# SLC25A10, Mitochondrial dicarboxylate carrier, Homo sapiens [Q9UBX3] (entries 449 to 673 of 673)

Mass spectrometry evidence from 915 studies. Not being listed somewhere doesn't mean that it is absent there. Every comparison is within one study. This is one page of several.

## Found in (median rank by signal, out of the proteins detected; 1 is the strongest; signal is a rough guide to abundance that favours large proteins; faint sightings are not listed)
stem cell-derived islets: no. 2800 of 4700 (1 study)
endothelial cells: no. 2700 of 4300 (1 study)
vertebra: no. 3200 of 5700 (1 study)
vertebra bone marrow: no. 3100 of 5400 (1 study)
articular chondrocytes: no. 3600 of 7200 (1 study)
cancer cell lines: no. 3500 of 6900 (2 studies, 2000 to 5000)
synovial membrane: no. 3500 of 7000 (1 study)
cerebral organoids: no. 3700 of 7500 (3 studies, 3500 to 4300)
mesangial cells: no. 3600 of 6800 (1 study)
brain: no. 3200 of 5500 (2 studies, 2500 to 3900)
kidney organoids: no. 2800 of 4200 (1 study)
patient-derived glioblastoma cells: no. 2800 of 4100 (1 study)
differentiated neural progenitor cells: no. 3400 of 5900 (1 study)
pancreatic neuroendocrine neoplasm: no. 3700 of 7000 (1 study)
frontal cortex: no. 2800 of 4100 (1 study)
HEK293T cells (Homo sapiens with Severe acute respiratory syndrome coronavirus 2): no. 3200 of 5200 (1 study)
iPSC-derived endothelial cells: no. 3600 of 6700 (1 study)
monocyte-derived macrophages: no. 3400 of 5900 (3 studies, 2600 to 3400)
Ewing sarcoma cells: no. 3800 of 7300 (1 study)
HLE-B3 cells: no. 3000 of 4600 (1 study)
SEM cells: no. 4000 of 8100 (1 study)
Ewing sarcoma xenograft tumors (Homo sapiens with Mus musculus): no. 3400 of 5600 (1 study)
A1847 cells: no. 3000 of 4400 (1 study)
NT2-D1 cells: no. 3100 of 4800 (1 study)
iPSC-derived midbrain progenitor cells: no. 3700 of 6700 (1 study)
umbilical vein endothelial cells: no. 3500 of 5900 (3 studies, 2100 to 4000)
telencephalic organoids: no. 3500 of 5900 (1 study)
KM12L4a cells: no. 3500 of 5600 (1 study)
BT40 cells: no. 3200 of 4600 (1 study)
hippocampal graft (Homo sapiens with Mus musculus): no. 4200 of 7600 (1 study)
NALM-6 cells: no. 4300 of 8100 (1 study)
medulloblastoma: no. 4200 of 7700 (2 studies, 3900 to 4500)
skull: no. 3400 of 5100 (1 study)
EA.hy926 cells: no. 4300 of 7900 (2 studies, 3600 to 4900)
renal proximal tubular epithelial cells (Homo sapiens with BK polyomavirus): no. 4200 of 7500 (1 study)
HFFF-TERT fibroblasts (Homo sapiens with human cytomegalovirus): no. 3700 of 5800 (1 study)
JeKo-1 cells: no. 3600 of 5500 (1 study)
CD34+ hematopoietic stem/progenitor cells: no. 4100 of 7000 (1 study)
renal proximal tubular epithelial cells: no. 4300 of 7500 (1 study)
enteroids: no. 3900 of 6300 (1 study)
intestinal epithelial cell monolayers: no. 3700 of 5500 (1 study)
medulloblastoma tumor: no. 4500 of 8300 (1 study)
HFFF-TERT fibroblasts (Homo sapiens with Vaccinia virus): no. 4200 of 6900 (2 studies, 3600 to 4800)
HFFF-TERT fibroblasts: no. 4200 of 6900 (2 studies, 3500 to 4900)
melanoma: no. 4400 of 7300 (1 study)
placenta barrier model: no. 4300 of 7000 (1 study)
LM2 cells: no. 4500 of 7400 (1 study)
MelJuSo cells: no. 4300 of 6700 (1 study)
fibroblasts (Homo sapiens with human cytomegalovirus): no. 4300 of 6600 (1 study)
trophectoderm-like cells: no. 5100 of 8600 (1 study)
midbrain organoids: no. 4300 of 6300 (1 study)
iPSC-derived neuronal cells: no. 4800 of 7600 (1 study)
fibroblasts (Homo sapiens with Human betaherpesvirus 5): no. 4600 of 6900 (1 study)
lentoid bodies: no. 5300 of 8700 (1 study)
KBM-7 cells: no. 5000 of 7500 (1 study)
HFFF-TERT fibroblasts (Homo sapiens with Human betaherpesvirus 5): no. 4800 of 7000 (2 studies, 4300 to 5400)
iPSC-derived retinal pigment epithelium: no. 5200 of 7600 (1 study)

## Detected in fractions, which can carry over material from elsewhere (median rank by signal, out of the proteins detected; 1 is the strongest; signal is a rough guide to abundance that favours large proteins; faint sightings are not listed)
NCI-H358 tumoroids, extracellular matrix extract: no. 60 of 2500 (1 study)
lung adenocarcinoma cell lines, membranes: no. 140 of 2200 (1 study)
HCT116 cells, mitochondria: no. 150 of 1900 (2 studies, 100 to 200)
SK-N-AS cells, plasma membrane: no. 240 of 4400 (1 study)
U2OS cells, mitochondria: no. 190 of 2100 (1 study)
HEK293T cells, mitochondria: no. 240 of 2700 (2 studies, 180 to 310)
SK-BR-3 cells, membranes: no. 250 of 2500 (1 study)
HEK293 cells, polysome fractions 9-10: no. 270 of 2900 (1 study)
RPMI 8226 cells, cell surface: no. 270 of 2900 (2 studies, 260 to 280)
SH-SY5Y cells, mitochondria: no. 280 of 3000 (1 study)
kidney tubulointerstitium, extracellular matrix-enriched fraction: no. 220 of 1500 (1 study)
glomerulus, cellular fraction: no. 280 of 2300 (1 study)
HEK293 cells, mitochondria: no. 350 of 3400 (5 studies, 270 to 880)
myeloma cell lines, cell surface: no. 180 of 850 (1 study)
K562 cells, mitochondria insoluble fraction: no. 320 of 2700 (1 study)
IMR-5 cells, plasma membrane: no. 450 of 4500 (1 study)
PNT2 cells, membranes: no. 460 of 3000 (1 study)
LNCaP cells, extracellular vesicles: no. 530 of 3800 (1 study)
myeloma plasma cells, cell surface: no. 390 of 2000 (1 study)
glioblastoma cells, mitochondria-associated membranes: no. 750 of 7500 (1 study)
MCF7 cells, membrane and organelle fraction: no. 370 of 1800 (1 study)
K562 cells, mitochondria: no. 560 of 3100 (1 study)
HepG2 cells, mitochondria: no. 420 of 1700 (1 study)
L363 cells, cell surface: no. 560 of 3000 (1 study)
K562 cells, mitochondria soluble fraction: no. 480 of 2200 (1 study)
NCI-H358 cells in decellularized lung scaffold, extracellular matrix extract (Homo sapiens with Rattus norvegicus): no. 570 of 3000 (1 study)
IMR-90 cells, insoluble fraction: no. 910 of 7300 (1 study)
HCT116 cells, nucleus: no. 700 of 4100 (2 studies, 350 to 1000)
ARH-77 cells, cell surface: no. 550 of 2500 (1 study)
RS4;11 cells, cell surface: no. 580 of 2600 (1 study)
LAPC-4 cells, extracellular vesicles: no. 860 of 5600 (1 study)
SK-N-BE(2)-C cells, plasma membrane: no. 820 of 4900 (1 study)
AMO-1 cells, cell surface: no. 660 of 3000 (2 studies, 570 to 740)
adipocytes, mitochondria: no. 560 of 2000 (1 study)
SUP-B15 cells, cell surface: no. 620 of 2300 (1 study)
T128 cells, cell surface: no. 680 of 2800 (1 study)
fibroblasts, mitochondria-enriched membranes: no. 720 of 3100 (1 study)
liver, RIPA-soluble fraction: no. 620 of 2200 (1 study)
EBV B lymphoblastoid cells, cell surface: no. 680 of 2700 (1 study)
BEL-1 cells, cell surface: no. 660 of 2300 (1 study)
MM.1S cells, cell surface: no. 750 of 2900 (1 study)
retinal pigment epithelium, mitochondria-enriched fraction: no. 890 of 4100 (1 study)
HCT116 cells, membranes: no. 780 of 3100 (2 studies, 580 to 980)
BEAS-2B cells, cytoplasm: no. 870 of 3800 (1 study)
HEK293 cells, soluble fraction: no. 940 of 4200 (1 study)
Caco-2 cells, membranes: no. 780 of 2600 (1 study)
SH-SY5Y cells, plasma membrane: no. 1000 of 4600 (1 study)
U2OS cells, chromatin: no. 910 of 3100 (1 study)
Kelly cells, plasma membrane: no. 950 of 3400 (1 study)
kidney organoids, cellular fraction: no. 1100 of 4100 (1 study)
RPE1 cells, chromatin: no. 1300 of 4600 (1 study)
neuroblastoma xenograft, plasma membrane: no. 1300 of 4300 (1 study)
rhabdomyosarcoma cells, membranes: no. 1300 of 4500 (1 study)
A549 cells, late endosomes (Homo sapiens with Influenza A virus): no. 1900 of 7200 (1 study)

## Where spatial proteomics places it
mitochondrion: U2OS cells, NCI-H1568 cells, NCI-H1975 cells, NCI-H2009 cells, NCI-H727 cells, Flp-In 293 cells, MRC-5 cells, fibroblasts, liver, HEK293 cells, SGBS adipocytes, THP-1 cells, A549 cells

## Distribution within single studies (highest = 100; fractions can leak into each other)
pleura cancer cell lines 100, biliary tract cancer cell lines 83, autonomic ganglia cancer cell lines 81, ovary cancer cell lines 77, down to haematopoietic and lymphoid cancer cell lines 41
SK-BR-3 cells 100, LCC2 cells 56, MCF7 cells 56, HCC1187 cells 49, down to BT-549 cells 35
RS4;11 cells cell surface 100, SUP-B15 cells cell surface 90, EBV B lymphoblastoid cells cell surface 78, BEL-1 cells cell surface 67, down to KOPN-8 cells cell surface 39
SK-MEL-1 cells 100, RPMI-7951 cells 97, A375 cells 91, SH-4 cells 61, down to G-361 cells 30
SU.86.86 cells 100, TT cells 86, KYSE-270 cells 34, COR-L24 cells 30
Jurkat cells 100, HEK293T cells 59, CAL-33 cells 50, SK-N-AS cells 40
adipocytes 100, white adipose tissue 55, stromal vascular fraction 28
U2OS cells 100, HEK293T cells 72, HCT116 cells 66, RPE1 cells 56
HepG2 cells 100, HuH-1 cells 90, PLC/PRF/5 cells 54, SNU-182 cells 42, down to HLF cells 25
MCF7 cells 100, K562 cells 59, NCI-H2030 cells 55, Jurkat cells 52, down to LPS141 cells 24
Panc 10.05 cells 100, SW1990 cells 97, HPAC cells 91, MIA PaCa-2 cells 75, down to PANC-1 cells 50
LNCaP cells 100, MCF7 cells 20, Jurkat cells 19, RKO cells 18, down to A549 cells 17
HepG2 cells 100, HuH-1 cells 90, PLC/PRF/5 cells 53, SNU-182 cells 42, down to PH5CM-LTb1 cells 19
OVSAHO cells 100, KURAMOCHI cells 80, CaOV3 cells 73, JHOC-5 cells 60, down to A2780 cells 31
K562 cells 100, NOMO-1 cells 46, MOLM-16 cells 46
MDA-MB-231 cells 100, MCF10A cells 74, BT-549 cells 29
fractions of MDA-MB-231 cells: motile vesicles 100, blebbisomes 93, large extracellular vesicles 39, small extracellular vesicles 1

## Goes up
EBV infection (4 days) vs uninfected, in primary B cells isolated from human peripheral blood and cultured: 2.1× (n=3)
EBV infection (7 days) vs uninfected, in primary B cells isolated from human peripheral blood and cultured: 2.1× (n=3)
EBV infection (14 days) vs uninfected, in primary B cells isolated from human peripheral blood and cultured: 2.5× (n=3)
EBV infection (28 days) vs uninfected, in primary B cells isolated from human peripheral blood and cultured: 3× (n=3)
adipogenic differentiation (14 days) vs undifferentiated, in human bone marrow-derived mesenchymal stromal cells expanded in culture: 2.4× (n=5)
60 days of differentiation vs undifferentiated stem cells, in human neocortex-derived neuroepithelial stem cell cultures: 1.5× (n=3)
90 days of differentiation vs undifferentiated stem cells, in human neocortex-derived neuroepithelial stem cell cultures: 2× (n=3)
rosiglitazone vs solvent control, in adipocytes differentiated in culture from stromal vascular fraction cells of human subcutaneous adipose tissue: 9.9× (n=7)
polychromatophilic stage vs late basophilic stage, in FACS-sorted erythroid cells from in vitro differentiation of human CD34+ hematopoietic stem and progenitor cells: 2.3× (n=4)
orthochromatic stage vs polychromatophilic stage, in FACS-sorted erythroid cells from in vitro differentiation of human CD34+ hematopoietic stem and progenitor cells: 1.7× (n=4)
Barrett's esophagus vs normal esophagus, in esophageal biopsies from humans: 2.5× (n=5)
MARCHF6 knockout vs non-targeting control, in human HEK293T cells: 2.5× (n=3)
14 days on 3D PDMS scaffolds vs day 0, in CD34-positive hematopoietic stem cells from mobilized peripheral blood of healthy donors, expanded in vitro: 1.6× (n=4)
induced hepatocytes vs iPSCs, both control, in induced hepatocytes differentiated from human iPSCs in culture vs human induced pluripotent stem cells: 1.8× (n=5)
Ngn2-induced neurons (18 days) vs hiPSCs, in human hiPSC-derived Ngn2-induced neurons vs human hiPSCs: 1.7× (n=2)
day 2 vs day 0 of neuronal differentiation, in H9 human embryonic stem cells differentiating into induced neurons by NGN2 induction: 1.9× (n=2)
day 4 vs day 0 of neuronal differentiation, in H9 human embryonic stem cells differentiating into induced neurons by NGN2 induction: 2.1× (n=2)
day 6 vs day 0 of neuronal differentiation, in H9 human embryonic stem cells differentiating into induced neurons by NGN2 induction: 2.4× (n=2)
day 8 vs day 0 of neuronal differentiation, in H9 human embryonic stem cells differentiating into induced neurons by NGN2 induction: 2.3× (n=2); this study has 3 more such comparisons
9 days of differentiation vs undifferentiated iPSCs, in human iPSC-derived NGN2-induced glial-free excitatory neurons (igNeurons) differentiated from iPSCs: 1.9× (n=3)
day 40 neurons vs undifferentiated iPSCs, in human iPSC-derived NGN2-induced glial-free excitatory neurons (igNeurons) differentiated from iPSCs: 2× (n=3)
day 7 of neuronal induction vs undifferentiated iPSCs, in human iPSC-derived cells carrying doxycycline-inducible NGN2, cultured feeder-free: 2.2× (n=3)
day 14 of neuronal induction vs undifferentiated iPSCs, in human iPSC-derived cells carrying doxycycline-inducible NGN2, cultured feeder-free: 2.1× (n=3)
aneurysm tissue without thrombus vs control aorta, in infrarenal abdominal aorta tissue from human adults: 2× (n=5)
day 60 vs day 5 of maturation, wild type, in human iPSC-derived cardiomyocytes: 3.3× (n=3)
day 60 vs day 5 of maturation, cTnC D65A mutant, in human iPSC-derived cardiomyocytes: 3.2× (n=3)
passage 0 vs day 17 of differentiation, in human induced pluripotent stem cells differentiated into keratinocytes in culture: 1.9× (n=5)
day 9 of differentiation vs day 0 iPSCs, in human Ff-I01 iPSCs differentiated into hepatocyte-like cells in 2D culture: 1.5× (n=3)
day 11 of differentiation vs day 0 iPSCs, in human Ff-I01 iPSCs differentiated into hepatocyte-like cells in 2D culture: 2× (n=3)
day 13 of differentiation vs day 0 iPSCs, in human Ff-I01 iPSCs differentiated into hepatocyte-like cells in 2D culture: 3.7× (n=3)
day 17 of differentiation vs day 0 iPSCs, in human Ff-I01 iPSCs differentiated into hepatocyte-like cells in 2D culture: 7.8× (n=2)
day 21 of differentiation vs day 0 iPSCs, in human Ff-I01 iPSCs differentiated into hepatocyte-like cells in 2D culture: 5.6× (n=3)
aortic valve stenosis vs mitral valve regurgitation, in left ventricular myocardial tissue of human adults: 2.2× (n=17)
hepatocellular carcinoma vs intrahepatic cholangiocarcinoma on normal liver, in fresh-frozen tumour tissue from patients with liver or bile duct cancers: 5.9× (n=6)
LNCaP prostate cancer cells vs benign RWPE-1 cells, both in MEM, in human LNCaP prostate cancer cells vs human RWPE-1 benign prostate epithelial cells: 4.6× (n=3)
compound T (48 h) vs DMSO, in human LNCaP cells: 1.5× (n=3)
lung tumor vs normal tumor-adjacent tissue, in lung tissue of non-small cell lung cancer patients: 1.8× (n=25)
cisplatin-resistant vs cisplatin-sensitive, in human MDA-MB-231 triple-negative breast cancer cells: 1.7× (n=3)
cisplatin-resistant vs cisplatin-sensitive, in human MDA-MB-231 triple-negative breast cancer cells: 1.6× (n=3)
ONECUT2 induction with doxycycline vs uninduced, in human NCI-H510 small cell lung cancer cells with doxycycline-inducible ONECUT2: 1.8× (n=4)
500 nM brequinar (7 days) vs DMSO, in human PaTu-8902 pancreatic cancer cells: 1.5× (n=3)
5 uM brequinar (24 h) vs DMSO, in human PaTu-8988T pancreatic cancer cells: 1.4× (n=3)
enlarged cells vs contact-inhibited cells, both in palbociclib for 6 days, in human RPE1 cells arrested in G1 with palbociclib: 1.4× (n=3)
differentiated vs undifferentiated, wild type, in human SH-SY5Y neuroblastoma cells: 1.7× (n=3)
FT671 vs DMSO, undifferentiated, in human SH-SY5Y neuroblastoma cells: 1.7× (n=3)
retinoic acid in 10% FBS for 6 days vs undifferentiated, in human SH-SY5Y neuroblastoma cells: 3.6× (n=3)
retinoic acid then retinoic acid plus TPA in 10% FBS for 6 days vs undifferentiated, in human SH-SY5Y neuroblastoma cells: 3.2× (n=3)
retinoic acid in 3% FBS for 6 days vs undifferentiated, in human SH-SY5Y neuroblastoma cells: 2.6× (n=3)
retinoic acid then retinoic acid plus TPA in 3% FBS for 6 days vs undifferentiated, in human SH-SY5Y neuroblastoma cells: 3.2× (n=3)
differentiation for 10 days vs undifferentiated, wild type, in human SH-SY5Y neuroblastoma cells: 1.8× (n=3)
DOT1L inhibitor plus EZH2 inhibitor vs DMSO, in human SU-DHL-6 diffuse large B cell lymphoma cells: 1.7× (n=4)
MVA infection (12 h) vs mock-infected (12 h), in PMA-differentiated human THP-1 macrophages: 1.6× (n=2)
MVA infection with cytosine arabinoside (12 h) vs mock-infected (12 h), in PMA-differentiated human THP-1 macrophages: 1.5× (n=2)

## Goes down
TGS1 knockdown vs control shRNA, in human acute myeloid leukaemia cells: 1.6× (n=3)
BT-549 triple-negative breast cancer cells vs non-tumorigenic MCF-10A cells, in human BT-549 breast cancer cells vs human MCF-10A breast epithelial cells: 2.5× (n=9)
hESC-macrophage engraftment vs no macrophages, day 3, in engineered cardiac microtissues from human embryonic stem cell-derived cardiomyocytes and fibroblasts: 1.9× (n=7)
BRG1 knockout after 8 months vs early time point, in human HCT116 colorectal cancer cells: 1.5× (n=2)
AAV5 triple transfection (72 h) vs mock transfection, in human FreeStyle 293-F (HEK293) suspension cells: 1.8× (n=3)
Crohn's disease vs healthy control, in intestinal biopsies (ileum or colon) from newly diagnosed, treatment-naive patients and healthy controls: 1.9× (n=67)
IFNγ plus LPS (48 h) vs untreated, in macrophages differentiated from human induced pluripotent stem cells: 1.7× (n=3)
IFNγ plus LPS vs IL-4 (48 h), in macrophages differentiated from human induced pluripotent stem cells: 1.6× (n=3)
polyomavirus BK nephropathy vs stable graft function control, in formalin-fixed paraffin-embedded kidney transplant biopsies from patients: 9.9× (n=5, technical repeats)
differentiation day 4 (96 h) vs proliferating myoblasts (day -1), in immortalized human KM155C25 skeletal muscle satellite cells: 1.4× (n=3)
hepatocellular carcinoma tumor vs adjacent non-tumor tissue, in liver tissue from patients with hepatocellular carcinoma: 2.4× (n=124)
lymphocyte-rich hepatocellular carcinoma vs adjacent normal tissue, in formalin-fixed paraffin-embedded liver tissue from patients with hepatocellular carcinoma: 1.7× (n=13)
hepatocellular carcinoma tumor vs adjacent non-tumorous liver, in immune cell-depleted cell pellets (tumor, hepatocyte and stromal cells) from liver tissue of patients with hepatocellular carcinoma: 1.7× (n=29)
severe alcohol-related hepatitis vs healthy liver, in RIPA-soluble protein fraction of human liver tissue: 6.3× (n=11)
alcohol-related cirrhosis vs healthy liver, in RIPA-soluble protein fraction of human liver tissue: 2× (n=11)
severe alcohol-related hepatitis vs alcohol-related cirrhosis, in RIPA-soluble protein fraction of human liver tissue: 3.1× (n=12)
CL1-5 cell line vs CL1-0 cell line, in membrane proteins from human lung adenocarcinoma cell lines: 4.2× (n=3)
M2 macrophages vs monocytes, in monocyte-derived myeloid cells from healthy human blood donors vs monocytes from healthy human blood donors: 2.4× (n=3)
FGF2 (24 h) vs control, in human MCF-7 breast cancer cells: 1.6× (n=3)
TA shRNA knockdown vs wild type (10 days), in human MKL-1 Merkel cell carcinoma cells: 1.7× (n=3)
wild-type COX4I1 cDNA vs empty vector, in mitochondria isolated from COX4I1-knockout human MOLM-13 leukemia cells: 1.3× (n=3)
IGF1 supplementation vs none, day 5 of differentiation, in primary human myotubes differentiated in culture from skeletal muscle myoblasts in serum-free medium: 1.5× (n=4)
IGF1 supplementation vs none, day 7 of differentiation, in primary human myotubes differentiated in culture from skeletal muscle myoblasts in serum-free medium: 1.8× (n=4)
IGF1 supplementation vs none, day 8 of differentiation, in primary human myotubes differentiated in culture from skeletal muscle myoblasts in serum-free medium: 1.5× (n=4)
IGF1 supplementation vs none, day 10 of differentiation, in primary human myotubes differentiated in culture from skeletal muscle myoblasts in serum-free medium: 1.7× (n=4); this study has 2 more such comparisons
day 18 vs day 0 of neuronal induction, 2D culture, in human ReNcell neural stem cells differentiated into neurons: 1.6× (n=2)
48 h after enzymatic dissociation vs undissociated monolayer, in human induced pluripotent stem cell-derived retinal pigment epithelium monolayers: 1.4× (n=3)
reconditioning with whole blood vs decellularized, in tissue-engineered human veins: 1.8× (n=15)

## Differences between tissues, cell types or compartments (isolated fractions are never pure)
late vs early endosomes, infected without amphotericin B, in Homo sapiens A549 cells: 1.8× higher (n=3)
primary adipocytes vs stromal vascular fraction, in Homo sapiens: 3.3× higher (n=7)
density fraction 7 (mitochondria-enriched EVs) vs fraction 4 (endo-lysosomal-enriched EVs), in extracellular vesicles isolated by density gradient from postmortem brain tissue of individuals with Alzheimer's disease: 3.9× higher (n=8)
immune-enriched vs tumor-enriched cellular neighborhood, in archival FFPE triple-negative breast cancer tissue, laser-microdissected cellular neighborhoods: 2.1× lower (n=4)
cancer-associated fibroblasts vs cancer cell lines, in Homo sapiens: 1.8× lower (n=3)
nucleus vs cytosol, resting cells, in Homo sapiens CD4+ T cells: 4.2× higher (n=3)
cultured fibroblasts vs cultured keratinocytes, in Homo sapiens: 1.9× lower (n=5)
FOXJ1-positive vs FOXJ1-negative epithelium, in laser-microdissected epithelial cells from human fallopian tube lesions and high-grade serous carcinoma: 1.9× higher (n=25)
nuclear vs cytoplasmic fraction, mock-infected, in Homo sapiens foreskin fibroblasts: 1.6× lower (n=3)
immortalized HCMEC/D3 cells vs primary HBMVEC, in Homo sapiens: 1.5× higher (n=3)
HepG2 cells vs PH5CH hepatocytes, in Homo sapiens: 3.9× higher (n=3)
KURAMOCHI vs NIHOVCAR3 cells, in Homo sapiens: 1.9× higher (n=6)
MoVes vs small EVs, in extracellular vesicles from human MDA-MB-231 breast cancer cells: 180× higher (n=3)
extracellular vesicle fraction vs soluble factor fraction, in serum-free conditioned medium of human MRC5 lung fibroblasts: 34× higher (n=5)
whole adipose tissue vs stromal vascular fraction, in Homo sapiens: 1.9× higher (n=7)